# EOG090X0ILG, EOG090X0ILG in Daphnia magna [A0A162D6B3]

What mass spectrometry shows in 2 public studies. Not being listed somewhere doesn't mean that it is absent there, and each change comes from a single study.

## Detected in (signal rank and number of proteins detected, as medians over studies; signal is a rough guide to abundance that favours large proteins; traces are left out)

gut — rank 920 of 5000 (1 study)
whole body — rank 900 of 4400 (1 study)
whole organism — rank 1200 of 2300 (1 study)